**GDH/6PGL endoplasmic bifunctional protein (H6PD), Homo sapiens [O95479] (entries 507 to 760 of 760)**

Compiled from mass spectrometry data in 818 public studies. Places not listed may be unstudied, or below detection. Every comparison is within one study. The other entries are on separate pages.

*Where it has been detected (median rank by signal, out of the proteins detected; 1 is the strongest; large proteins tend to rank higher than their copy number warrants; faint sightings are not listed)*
* 293T cells | rank 4800 of 7600 (1 study)
* induced pluripotent stem cells | rank 4700 of 7300 (3 studies, 4500 to 5100)
* transplanted colon organoids | rank 4500 of 6700 (1 study)
* neural progenitor cells | rank 4800 of 7300 (3 studies, 3400 to 4800)
* prefrontal cortex | rank 5200 of 8500 (1 study)
* HEK293 cells | rank 4900 of 7600 (12 studies, middle half 4400 to 5200)
* hESC-derived organoids | rank 4800 of 7200 (1 study)
* HEK293 Flp-In cells | rank 5200 of 8400 (1 study)
* A2780 cells | rank 5000 of 7300 (1 study)
* K562 cells | rank 5100 of 7700 (2 studies, 4800 to 5400)
* HEK293T cells | rank 5400 of 8300 (6 studies, 3400 to 6800)
* Flp-In T-REx 293 cells | rank 5500 of 8300 (1 study)
* SNU-C5 cells (Homo sapiens with Escherichia coli) | rank 5700 of 9100 (1 study)
* SNU-C5 cells | rank 5400 of 8000 (1 study)
* MEL202 R625G-DEG cells | rank 5500 of 7900 (1 study)
* T-REx-293 cells | rank 5800 of 8900 (1 study)

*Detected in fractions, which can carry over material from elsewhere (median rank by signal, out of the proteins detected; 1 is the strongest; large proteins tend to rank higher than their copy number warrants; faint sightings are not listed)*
* liver, microsomes | rank 100 of 3800 (1 study)
* retinal pigment epithelium, mitochondria-enriched fraction | rank 180 of 4100 (1 study)
* liver, low-speed pellet | rank 290 of 3600 (1 study)
* metastatic melanoma tissue, extracellular vesicles | rank 390 of 6000 (1 study)
* blood plasma, depleted of abundant proteins | rank 280 of 2200 (3 studies, 220 to 630)
* skin, amyloid fibril extract | rank 370 of 1900 (1 study)
* blood serum, depleted of abundant proteins | rank 300 of 1100 (2 studies, 280 to 320)
* retina, lysis buffer extract | rank 660 of 4400 (1 study)
* hippocampus, RIPA buffer extract | rank 810 of 4200 (1 study)
* engineered vascular tissue, soluble extract | rank 1200 of 8100 (1 study)
* liver, RIPA-soluble fraction | rank 660 of 2200 (1 study)
* engineered vascular tissue, ECM-enriched extract (guanidine) | rank 1300 of 7800 (1 study)
* retina, RIPA buffer extract | rank 1000 of 4600 (1 study)
* fibroblasts, organelles (Homo sapiens with Murine respirovirus) | rank 1400 of 6700 (1 study)
* fibroblasts, organelles | rank 1400 of 6700 (1 study)
* SW480 cells, culture medium | rank 1300 of 5100 (1 study)
* glioblastoma cells, mitochondria-associated membranes | rank 1600 of 7500 (1 study)
* foreskin fibroblasts, cytoplasm | rank 1500 of 5900 (1 study)
* IMR-90 cells, soluble fraction | rank 1800 of 7100 (1 study)
* fibroblasts, nucleus | rank 1700 of 6600 (1 study)
* fibroblasts, nucleus (Homo sapiens with Murine respirovirus) | rank 1700 of 6600 (1 study)

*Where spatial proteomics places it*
* endoplasmic reticulum | Flp-In 293 cells, MRC-5 cells, fibroblasts, HFFF2 cells, U2OS cells, liver, HEK293 cells, SGBS adipocytes, THP-1 cells, CFBE41o- cells, A549 cells

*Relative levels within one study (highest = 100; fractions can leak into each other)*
* central nervous system cancer cell lines 100, thyroid cancer cells 98, pleura cancer cell lines 76, liver cancer cell lines 67, down to autonomic ganglia cancer cell lines 28
* HCC70 cells 100, HCC1569 cells 45, BT-549 cells 44, HCC1187 cells 43, down to HCC1954 cells 22
* MDA-MB-231 cells 100, BT-549 cells 65, SUM185PE cells 64, HCC1937 cells 62, down to HCC2157 cells 40
* hepatocytes 100, Kupffer cells 7, hepatic stellate cells 4, liver sinusoidal endothelial cells 3
* foreskin fibroblasts 100, embryoid bodies 28, induced pluripotent stem cells 19
* foreskin fibroblasts 100, embryoid bodies 80, embryonic stem cells 50
* foreskin fibroblasts 100, embryoid bodies 62, embryonic stem cells 39
* ML-2 cells 100, MM1 cells 82, THP-1 cells 22, MOLM-13 cells 16, down to SET-2 cells 1
* A375 cells 100, RPMI-7951 cells 93, G-361 cells 47, SH-4 cells 44, down to SK-MEL-1 cells 10
* MOLT-14 cells 100, Kasumi-10 cells 99, TMD5 cells 72, DND-41 cells 71, down to MOLT-4 cells 15
* foreskin fibroblasts 100, 2102Ep cells 7
* iPSC-derived endothelial cells 100, HUVEC 86, induced pluripotent stem cells 12
* RPE1 cells 100, U2OS cells 50, HCT116 cells 49, HEK293T cells 29
* SNU-387 cells 100, SNU-182 cells 24, HepG2 cells 23, Hep3B cells 17, down to PH5CH hepatocytes 7
* NCI-H1975 cells 100, A431 cells 82, MCF7 cells 62, Jurkat cells 59, down to BLM cells 7
* MIA PaCa-2 cells 100, PANC-1 cells 49, HPAC cells 39, AsPC-1 cells 30, down to Panc 10.05 cells 9
* GAMG cells 100, LNCaP cells 97, HepG2 cells 50, Jurkat cells 37, down to U2OS cells 3
* SNU-387 cells 100, SNU-182 cells 24, HepG2 cells 23, Hep3B cells 17, down to PH5CM-LTb1 cells 2
* astrocytes 100, GIN31 cells 65, GIN28 cells 61, GIN8 cells 37
* astrocytes membranes 100, GIN28 cells membranes 85, GIN31 cells membranes 82, GIN8 cells membranes 50
* fractions of neural stem cells: cytosol 100, whole 83, nucleus 36
* NOMO-1 cells 100, MOLM-16 cells 68, K562 cells 23
* fractions of HEK293T cells: REEP5-positive ER membrane vesicles 100, microsomes 15, whole 5
* fractions of HEK293T cells: SEC61b-positive ER membrane vesicles 100, microsomes 23, whole 11
* fractions of MDA-MB-231 cells: motile vesicles 100, large extracellular vesicles 45, blebbisomes 40, small extracellular vesicles 5

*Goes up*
* human 1BR3-hTERT immortalized fibroblasts | 6 Gy irradiation (48 h) vs untreated, in PBRM1 knockout cells | 2x (n=2)
* human A431 epidermoid carcinoma cells | gefitinib (48 h) vs untreated, both with control siRNA | 1.5x (n=3)
* extracellular vesicles isolated from human amniotic fluid | term vs second trimester gestation | 2.1x (n=6)
* blood plasma of infants | biliary atresia vs healthy controls | 3.8x (n=9)
* human bone marrow-derived mesenchymal stromal cells expanded in culture | adipogenic differentiation (14 days) vs undifferentiated | 2.6x (n=5)
* human BT-549 breast cancer cells vs human MCF-10A breast epithelial cells | BT-549 triple-negative breast cancer cells vs non-tumorigenic MCF-10A cells | 1.5x (n=9)
* human cerebral organoids derived from stem cells | day 25 vs day 0 of differentiation | 2.4x (n=4)
* human cerebral organoids derived from stem cells | day 43 vs day 0 of differentiation | 1.9x (n=4)
* human cerebral organoids derived from stem cells | day 70 vs day 0 of differentiation | 1.7x (n=4)
* human cerebral organoids derived from stem cells | day 120 vs day 0 of differentiation | 1.7x (n=4)
* cerebrospinal fluid from human patients | subarachnoid hemorrhage vs control | 1.6x (n=4)
* 10-week cortical organoids differentiated from human induced pluripotent stem cells vs human induced pluripotent stem cells (UCLiOO017-A-1 line) | cortical organoids (IDMA medium) vs undifferentiated iPSCs | 3.2x (n=3)
* 10-week cortical organoids differentiated from human induced pluripotent stem cells vs human induced pluripotent stem cells (UCLiOO017-A-1 line) | cortical organoids (BrainPhys medium) vs undifferentiated iPSCs | 2.6x (n=3)
* cultured human cancer cells carrying mutant p53 R273H | p62 knockdown vs control shRNA | 1.5x (n=2)
* cultured human cells (FamC set) | Torin plus CK2 inhibitor vs Torin alone | 1.4x (n=4)
* cultured human cells (FamB set) | Torin vs DMSO | 1.4x (n=4)
* cultured human cells | STM METTL3 inhibitor vs DMSO | 1.4x (n=4)
* human Daoy medulloblastoma cells | LIN28B siRNA vs non-targeting control siRNA | 1.8x (n=3)
* normal human dermal fibroblasts cultured in vitro | conversion into adipocyte-like cells vs non-converted fibroblasts | 2.1x (n=6)
* human neocortex-derived neuroepithelial stem cell cultures | 30 days of differentiation vs undifferentiated stem cells | 2.1x (n=3)
* human neocortex-derived neuroepithelial stem cell cultures | 60 days of differentiation vs undifferentiated stem cells | 2.9x (n=3)
* human neocortex-derived neuroepithelial stem cell cultures | 90 days of differentiation vs undifferentiated stem cells | 2.1x (n=3)
* human neocortex-derived neuroepithelial stem cell cultures | 120 days of differentiation vs undifferentiated stem cells | 2.5x (n=2)
* embryoid bodies differentiated from human hi12 iPSCs vs human hi12 induced pluripotent stem cells | embryoid bodies vs iPSCs | 1.5x (n=3)
* embryoid bodies differentiated from human H9 embryonic stem cells vs human H9 embryonic stem cells | embryoid body differentiation vs undifferentiated stem cells | 1.6x (n=3)
* embryoid bodies differentiated from human HS980 embryonic stem cells vs human HS980 embryonic stem cells | embryoid body differentiation vs undifferentiated stem cells | 1.5x (n=3)
* microdissected parenchymal regions of pancreas from pancreatic ductal adenocarcinoma patients | neoplastic parenchyma vs histologically healthy acinar parenchyma | 1.8x (n=9)
* human H1944 lung adenocarcinoma cells grown after hormone deprivation | hydrocortisone (2.75 µM, 48 h) vs vehicle | 2.3x (n=3)
* human HCC827 lung adenocarcinoma cells | gefitinib-resistant HCC827/GR vs parental HCC827 | 2.4x (n=3)
* human HEK293 cells | COX6B1 knockout vs wild type | 1.8x (n=3)
* human HEK293 cells | ATP5F1B knockout vs wild type | 2.2x (n=3)
* human HEK cells with inducible His-tagged SPG7 | doxycycline-induced SPG7 E409Q vs uninduced (DMSO) | 1.9x (n=5)
* mitoplasts from human HEK293 cells | ATPAF1, ATPAF2 and FMC1 triple knockout vs wild type | 1.7x (n=2)
* human HEK293T cells | chronic heat stress 39 °C for 4 days vs 37 °C, Hsp90β knockout | 1.5x (n=3)
* human HepG2 cells | simvastatin (25 µM, 48 h) vs vehicle control | quantified only in simvastatin (n=3, technical repeats)
* human HL-60 clone 15 cells | sodium butyrate plus IL-5 (5 days) vs undifferentiated | 1.8x (n=4)
* human HT-1080 cells | PSTK knockout vs wild type | 2.9x (n=5)
* human HT-1080 cells | PSTK knockout vs wild type, both treated with BSO | 3.4x (n=5)
* human HT29 colorectal cancer cells | PHD2 and GSTP1 double knockout vs control | 2.4x (n=3)
* human hTERT RPE-1 retinal pigment epithelial cells | ionizing radiation-induced senescence vs proliferating cells | 2x (n=4)
* NP-40-insoluble fraction of human IMR90 lung fibroblasts | replicative senescent vs proliferative | 2.5x (n=4)
* NP-40-insoluble fraction of human IMR90 lung fibroblasts | replicative senescent vs proliferative, both ATP-supplemented | 3x (n=4)
* NP-40-soluble fraction of human IMR90 lung fibroblasts | replicative senescent vs proliferative, both ATP-supplemented | 1.5x (n=4)
* total lysate of human IMR90 lung fibroblasts | replicative senescent vs proliferative | 1.5x (n=4)
* proliferative early-passage human IMR90 lung fibroblasts | serum starvation (0.01% FBS, 1 day) vs complete medium | 1.7x (n=3)
* human IMR90 lung fibroblasts | replicative senescent vs proliferative cells | 1.5x (n=4)
* induced hepatocytes differentiated from human iPSCs in culture vs human induced pluripotent stem cells | induced hepatocytes vs iPSCs, both control | quantified only in iHep control (n=5)
* H9 human embryonic stem cells differentiating into induced neurons by NGN2 induction | day 1 vs day 0 of neuronal differentiation | 1.5x (n=2)
* H9 human embryonic stem cells differentiating into induced neurons by NGN2 induction | day 2 vs day 0 of neuronal differentiation | 3x (n=2)
* H9 human embryonic stem cells differentiating into induced neurons by NGN2 induction | day 4 vs day 0 of neuronal differentiation | 4.7x (n=2)
* H9 human embryonic stem cells differentiating into induced neurons by NGN2 induction | day 6 vs day 0 of neuronal differentiation | 5.7x (n=2); this study has 3 more such comparisons
* human H9 embryonic stem cell-derived induced neurons at day 20 of differentiation | ATG12 knockout vs wild type | 1.6x (n=4)
* human H9 embryonic stem cell-derived induced neurons at day 20 of differentiation | penta ER-phagy receptor knockout vs wild type | 1.3x (n=4)
* human iPSC-derived cells carrying doxycycline-inducible NGN2, cultured feeder-free | day 7 of neuronal induction vs undifferentiated iPSCs | 1.5x (n=3)
* human iPSC-derived cells carrying doxycycline-inducible NGN2, cultured feeder-free | day 14 of neuronal induction vs undifferentiated iPSCs | 2.6x (n=3)
* human iPSC-derived cardiomyocytes | day 60 vs day 5 of maturation, wild type | 2.2x (n=3)
* human iPSC-derived endothelial cells vs human induced pluripotent stem cells | iPSC-derived endothelial cells (day 21) vs undifferentiated iPSCs | 8.1x (n=3)
* human induced pluripotent stem cells differentiated into keratinocytes in culture | day 17 of differentiation vs day 0 | 4.6x (n=5)
* human KOLF2.1J iPSCs differentiated into neurons in culture | day 3 of neuronal differentiation vs undifferentiated iPSCs | 3.4x (n=5)
* human KOLF2.1J iPSCs differentiated into neurons in culture | day 7 of neuronal differentiation vs undifferentiated iPSCs | 2.8x (n=5)
* human KOLF2.1J iPSCs differentiated into neurons in culture | day 10 of neuronal differentiation vs undifferentiated iPSCs | 2.7x (n=5)
* human KOLF2.1J iPSCs differentiated into neurons in culture | day 14 of neuronal differentiation vs undifferentiated iPSCs | 2.3x (n=5); this study has 2 more such comparisons
* human Ff-I01 iPSCs differentiated into hepatocyte-like cells in 2D culture | day 7 of differentiation vs day 0 iPSCs | 1.6x (n=3)
* human Ff-I01 iPSCs differentiated into hepatocyte-like cells in 2D culture | day 9 of differentiation vs day 0 iPSCs | 2x (n=3)
* human Ff-I01 iPSCs differentiated into hepatocyte-like cells in 2D culture | day 11 of differentiation vs day 0 iPSCs | 2.5x (n=3)
* human Ff-I01 iPSCs differentiated into hepatocyte-like cells in 2D culture | day 13 of differentiation vs day 0 iPSCs | 4.2x (n=3); this study has 2 more such comparisons
* human Jurkat T cells | activation for 18 h vs unstimulated | 1.5x (n=3)
* culture medium of human kidney PDGFRβ+ mesenchymal cells | TGF-β1 (96 h) vs untreated | 1.8x (n=3)
* fresh-frozen tumour tissue from patients with liver or bile duct cancers | hepatocellular carcinoma vs intrahepatic cholangiocarcinoma on normal liver | 5x (n=6)
* human LNCaP prostate cancer cells vs human RWPE-1 benign prostate epithelial cells | LNCaP prostate cancer cells vs benign RWPE-1 cells, both in MEM | 2.3x (n=3)
* human LNCaP cells | compound T (48 h) vs DMSO | 1.6x (n=3)
* monocyte-derived myeloid cells from healthy human blood donors vs monocytes from healthy human blood donors | M1 macrophages vs monocytes | 4.2x (n=3)
* monocyte-derived myeloid cells from healthy human blood donors vs monocytes from healthy human blood donors | M2 macrophages vs monocytes | 7x (n=3)
* human MCF10A cells | TGF-β1 (10 days) vs untreated | 1.4x (n=2)
* human MCF-7 breast cancer cells FACS-sorted from 3D spheroids | co-culture with neural progenitor cells vs spheroids alone | 1.5x (n=4)
* human MCF7 breast cancer cells | long-term estrogen-deprived (LTED) cells in their own estrogen-free medium vs parental cells in normal medium | 1.5x (n=3)
* human MCF7 breast cancer cells | long-term estrogen deprivation vs parental regular medium | 1.9x (n=3)
* human MDA-MB-231 breast cancer cells | CD44 siRNA knockdown vs control | 1.5x (n=3)
* human MDA-MB-231 breast cancer cells | palbociclib (7 days) vs DMSO, in serum-containing medium | 2.1x (n=2)
* human MDA-MB-231 breast cancer cells | palbociclib (7 days) vs DMSO, serum-free medium for the last 24 h | 1.7x (n=3)
* human MHH-ES-1 Ewing sarcoma cells with doxycycline-inducible EWSR1-FLI1 shRNA | doxycycline-induced EWSR1-FLI1 knockdown vs untreated | 1.7x (n=3)
* human MM.1S multiple myeloma cells | E14 (1 µM, 18 h) vs DMSO | 1.7x (n=4)
* human MOLM-14 acute myeloid leukemia cells | crenolanib plus HPI-1 combination vs DMSO control | 1.3x (n=3)
* surface proteins of human monocyte-derived macrophages differentiated in culture from CD14+ blood monocytes | interleukin-4 (M2a polarisation) vs M-CSF-only control | 6.5x (n=2)
* human OCI-Ly18 diffuse large B cell lymphoma cells | DOT1L inhibitor plus EZH2 inhibitor vs DMSO | 1.7x (n=4)
* human OCI-Ly8 diffuse large B cell lymphoma cells | DOT1L inhibitor vs DMSO | 1.7x (n=4)
* human OCI-Ly8 diffuse large B cell lymphoma cells | DOT1L inhibitor plus EZH2 inhibitor vs DMSO | 2.3x (n=4)
* human high-grade serous ovarian cancer cells | MEK inhibitor (72 h) vs DMSO | 1.6x (n=3)
* human PANC-1 pancreatic cancer cells | RMC-7977 (168 h) vs DMSO | 1.7x (n=3)
* formalin-fixed paraffin-embedded pancreas tissue from people | acinar cell carcinoma vs normal | 2.6x (n=9)
* formalin-fixed paraffin-embedded pancreas tissue from people | pancreatoblastoma vs normal | 3.4x (n=9)
* formalin-fixed paraffin-embedded pancreas tissue from people | pancreatic ductal adenocarcinoma vs normal | 8.8x (n=9)
* conditioned medium of human pancreatic stellate cells | crenolanib vs PDGFB | 1.7x (n=3)
* human PaTu-8988T pancreatic cancer cells | 5 uM brequinar (24 h) vs DMSO | 1.6x (n=3)
* human PC3 cells | compound T (48 h) vs DMSO | 1.9x (n=3)
* human RD embryonal rhabdomyosarcoma cells | STAU1 knockdown vs control | 4.4x (n=3)
* human ReNcell neural stem cells differentiated into neurons | day 3 vs day 0 of neuronal induction, 2D culture | 2x (n=2)
* human ReNcell neural stem cells differentiated into neurons | day 8 vs day 0 of neuronal induction, 2D culture | 2.4x (n=2)
* human ReNcell neural stem cells differentiated into neurons | day 18 vs day 0 of neuronal induction, 2D culture | 2.3x (n=2)
* human ReNcell neural stem cells differentiated into neurons | day 3 vs day 0 of neuronal induction, 3D culture | 1.6x (n=2); this study has 2 more such comparisons
* human RPE1 cells arrested in G1 with palbociclib | palbociclib 6 days vs 2 days | 1.5x (n=3)
* human SH-SY5Y neuroblastoma cells | differentiated vs undifferentiated, wild type | 1.6x (n=3)
* human SH-SY5Y neuroblastoma cells | heterozygous USP7 knockout vs wild type, undifferentiated | 1.6x (n=3)
* human SH-SY5Y neuroblastoma cells | retinoic acid in 10% FBS for 6 days vs undifferentiated | 2.8x (n=3)
* human SH-SY5Y neuroblastoma cells | retinoic acid then retinoic acid plus TPA in 10% FBS for 6 days vs undifferentiated | 2.6x (n=3)
* human SH-SY5Y neuroblastoma cells | retinoic acid in 3% FBS for 6 days vs undifferentiated | 2x (n=3)
* human SH-SY5Y neuroblastoma cells | retinoic acid then retinoic acid plus TPA in 3% FBS for 6 days vs undifferentiated | 2.1x (n=3)
* human SH-SY5Y neuroblastoma cells | differentiation for 10 days vs undifferentiated, wild type | 1.8x (n=3)
* human pluripotent stem cells differentiating into cerebral organoids | 8 days vs 0 min of differentiation | 1.6x (n=4)
* human SU-DHL-6 diffuse large B cell lymphoma cells | EZH2 inhibitor vs DMSO | 1.5x (n=4)
* human SU-DHL-6 diffuse large B cell lymphoma cells | DOT1L inhibitor plus EZH2 inhibitor vs DMSO | 1.6x (n=4)
* human SW1222 colorectal cancer cells | hypoxia vs normoxia, both at pH 7.4 | 1.7x (n=3)
* human SW1222 colorectal cancer cells | hypoxia vs normoxia, both at pH 6.4 | 1.8x (n=3)
* human SW620 colorectal adenocarcinoma cells vs human SW480 colorectal adenocarcinoma cells | SW620 vs SW480 cells | 1.3x (n=3)
* PMA-differentiated human THP-1 macrophages | MVA infection (12 h) vs mock-infected (12 h) | 1.6x (n=2)
* PMA-differentiated human THP-1 macrophages | MVA infection with cytosine arabinoside (12 h) vs mock-infected (12 h) | 1.5x (n=2)
* PMA-differentiated human THP-1 macrophages | heat-inactivated MVA (12 h) vs mock-infected (12 h) | 1.3x (n=2)
* PMA-differentiated human THP-1 macrophages vs human THP-1 cells | PMA-differentiated M0 macrophages vs undifferentiated THP-1 monocytes | 3x (n=3)
* human naive pluripotent stem cells differentiated in 2D culture toward trophectoderm | 2% DMSO vs N2B27 medium without DMSO | 2.8x
* human WI-38 fibroblast cells | aging vs control | 2x

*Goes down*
* human A375 melanoma cells | CR-1-31-B (10 nM, 36 h) vs DMSO | 1.7x (n=4)
* BRAF-inhibitor-resistant human A375R melanoma cells selected with PLX4032 | CR-1-31-B (10 nM, 36 h) vs DMSO | 1.6x (n=4)
* human acute myeloid leukaemia cells | TGS1 knockdown vs control shRNA | 1.6x (n=3)
* primary B cells isolated from human peripheral blood and cultured | EBV infection (2 days) vs uninfected | 1.6x (n=3)
* primary B cells isolated from human peripheral blood and cultured | EBV infection (4 days) vs uninfected | 2.9x (n=3)
* primary B cells isolated from human peripheral blood and cultured | EBV infection (7 days) vs uninfected | 2.7x (n=3)
* primary B cells isolated from human peripheral blood and cultured | EBV infection (14 days) vs uninfected | 1.8x (n=3)
* pan-cytokeratin-positive keratinocytes laser-microdissected from FFPE skin biopsies of people | toxic epidermal necrolysis vs healthy skin | 1.5x (n=5)
* FACS-sorted erythroid cells from in vitro differentiation of human CD34+ hematopoietic stem and progenitor cells | orthochromatic stage vs polychromatophilic stage | 1.9x (n=4)
* human HCT116 colorectal cancer cells | BRG1 knockout after 8 months vs early time point | 1.4x (n=2)
* human HEK293T cells | MLN4924 (2 µM, 24 h) vs DMSO | 1.6x (n=3)
* human HEK293T cells | chronic heat stress 39 °C for 1 day vs 37 °C, wild type | 1.6x (n=3)
* culture medium of differentiated human HepaRG cells | 10 µM tebufenpyrad vs DMSO solvent control, 24 h | 3.6x (n=3)
* immature hepatocytes (day 16 of differentiation) derived from human embryonic stem cells | HNF4A DNA-binding domain deletion vs wild type, at day 16 | 3.6x (n=4)
* human HT-1080 cells | NCGC-6782 (1 µM, 24 h) vs DMSO | 1.7x (n=4)
* human HT-29 colorectal adenocarcinoma cells | 50 µM mitragynine (24 h) vs DMSO vehicle | 3.1x (n=5)
* human induced pluripotent stem cells 201B7 vs human dermal fibroblasts HDF1388 in culture | iPSC 201B7 vs parental dermal fibroblasts | 9.1x (n=3)
* human KGN granulosa tumor cells | PUM2 siRNA vs non-targeting siRNA | 1.7x (n=3)
* immortalized human KM155C25 skeletal muscle satellite cells | differentiation day 3 (72 h) vs proliferating myoblasts (day -1) | 1.4x (n=3)
* immortalized human KM155C25 skeletal muscle satellite cells | differentiation day 4 (96 h) vs proliferating myoblasts (day -1) | 1.3x (n=3)
* liver tissue from patients with hepatocellular carcinoma | hepatocellular carcinoma tumor vs adjacent non-tumor tissue | 1.9x (n=124)
* formalin-fixed paraffin-embedded liver tissue from patients with hepatocellular carcinoma | lymphocyte-rich hepatocellular carcinoma vs adjacent normal tissue | 1.6x (n=13)
* early-stage non-small cell lung cancer tumours | large cell neuroendocrine carcinoma vs adenocarcinoma | 1.4x (n=10)
* human MDA-MB-231 breast cancer cells | actinomycin D (18 h) vs untreated | 1.7x (n=5)
* human MDA-MB-231 breast cancer cells | CX-5461 (18 h) vs untreated | 2.1x (n=5)
* human MDA-MB-231 breast cancer cells | BMH-21 (18 h) vs untreated | 2x (n=5)
* primary human monocyte-derived macrophages differentiated in vitro from blood CD14+ monocytes | M2a (M-CSF, then IL-4 and IL-13) vs M1 (GM-CSF, then LPS and IFN-γ) | 2.5x (n=4)
* primary human monocyte-derived macrophages differentiated in vitro from blood CD14+ monocytes | M2c (M-CSF, then IL-10) vs M1 (GM-CSF, then LPS and IFN-γ) | 2.3x (n=4)
* monocyte-derived myeloid cells from healthy human blood donors | CAF-induced MDSC vs immature dendritic cells | 2.6x (n=3)
* primary human myotubes differentiated in culture from skeletal muscle myoblasts in serum-free medium | IGF1 supplementation vs none, day 10 of differentiation | 1.6x (n=4)
* human induced pluripotent stem cell-derived retinal pigment epithelium monolayers | 48 h after enzymatic dissociation vs undissociated monolayer | 1.6x (n=3)
* human RPE1 cells arrested in G1 with palbociclib | enlarged cells vs contact-inhibited cells, both in palbociclib for 6 days | 1.6x (n=3)
* in vitro differentiated human SGBS adipocytes | rosiglitazone vs DMSO (8 days) | 1.5x (n=3)
* sputum of adults and adolescents | primary ciliary dyskinesia vs cystic fibrosis before therapy | 1.6x (n=29)
* sputum of people with cystic fibrosis | ELX/TEZ/IVA treatment vs baseline before treatment | 1.8x (n=23)
* culture supernatant of human THP-1 cells | TNF plus cycloheximide (24 h) vs before treatment | quantified only in 0 h (n=4)
* human U251 glioblastoma cells under continuous temozolomide treatment | temozolomide for 21 days vs untreated | 1.8x (n=5)

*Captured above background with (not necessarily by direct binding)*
* streptavidin pull-downs of biotinylated proteins from human HEK293T cells transiently expressing APEX2 fusion proteins | GPER1-APEX2 proximity labelling vs APEX2-NES control | quantified only in GPER1-APEX2 (n=3)

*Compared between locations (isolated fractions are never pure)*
* Homo sapiens | embryonal carcinoma cells vs foreskin fibroblasts | 14x lower (n=3)
* Homo sapiens culture medium | CAF secretome vs colorectal cancer cell secretome | 1.5x higher (n=9)
* Homo sapiens | cancer-associated fibroblasts vs cancer cell lines | 2.5x higher (n=3)
* Homo sapiens CD4+ T cells | membrane/organelle fraction vs cytosol, resting cells | 2.5x higher (n=3)
* cortical brain tissue of healthy adult humans | isolated cerebral vessels vs bulk cortical tissue | 7.3x higher (n=4)
* Homo sapiens | cultured fibroblasts vs cultured keratinocytes | 3.6x higher (n=5)
* conditioned medium of human DiFi colorectal cancer cells | exomeres vs extracellular vesicle pellet, 2D culture | quantified only in Exomere 2D (n=3)
* conditioned medium of human DiFi colorectal cancer cells | supermeres vs extracellular vesicle pellet, 2D culture | quantified only in Supermere 2D (n=3)
* conditioned medium of human DiFi colorectal cancer cells | exomeres vs extracellular vesicle pellet, 3D culture | quantified only in Exomere 3D (n=3)
* conditioned medium of human DiFi colorectal cancer cells | supermeres vs extracellular vesicle pellet, 3D culture | quantified only in Supermere 3D (n=3)
* Homo sapiens | embryonic stem cells vs foreskin fibroblasts | quantified only in Fibroblasts (n=3)
* laser-microdissected epithelial cells from human fallopian tube lesions and high-grade serous carcinoma | FOXJ1-positive vs FOXJ1-negative epithelium | 1.6x lower (n=25)
* laser-capture microdissected formalin-fixed lung tissue from humans | fibroblastic foci vs IPF alveoli | 2.6x higher (n=12)
* Homo sapiens | fibroblasts vs iPSCs | 5.3x higher (n=3)
* Homo sapiens | foreskin fibroblasts vs H9 embryonic stem cells | 2x higher (n=3)
* Homo sapiens | foreskin fibroblasts vs HS980 embryonic stem cells | 2.5x higher (n=3)
* Homo sapiens foreskin fibroblasts | nuclear vs cytoplasmic fraction, mock-infected | 4.1x lower (n=3)
* Homo sapiens | immortalized HCMEC/D3 cells vs primary HBMVEC | 3.5x lower (n=3)
* Homo sapiens | hepatic stellate cells vs hepatocytes | 22x lower (n=3)
* Homo sapiens | HepG2 cells vs PH5CH hepatocytes | 3.3x higher (n=3)
* Homo sapiens | HUVECs vs iPSCs | 6.8x higher (n=3)
* Homo sapiens | KURAMOCHI vs OVSAHO cells | 1.6x higher (n=6)
* Homo sapiens | liver sinusoidal endothelial cells vs hepatocytes | 39x lower (n=3)
* Homo sapiens | low-density vs normal-density neutrophils, both after surgery | 2.6x higher (n=4)
* extracellular vesicles from human MDA-MB-231 breast cancer cells | MoVes vs small EVs | 22x higher (n=3)
* human neural stem cells | nucleus vs whole cell input | 2.3x lower (n=4)
* human neural stem cells | nucleus vs cytosol | 2.8x lower (n=4)
* Homo sapiens | hSYN1::dTomato+ neurons vs SOX2::EGFP+ progenitors at day 90 | 1.7x lower (n=3)
* Homo sapiens | hSYN1::dTomato+ neurons vs SOX2::EGFP+ progenitors at day 120 | 1.4x lower (n=3)
* Homo sapiens | islets vs exocrine tissue, non-pregnant | 1.8x lower (n=6)
* Homo sapiens | fibroblast-like synoviocytes vs mesenchymal stromal cells | 3x higher (n=5)
* Homo sapiens trophectoderm stem cells | extracellular vesicles vs whole cell lysate | 1.7x lower (n=6)
* Homo sapiens | visceral vs subcutaneous adipose tissue | 1.5x lower (n=32)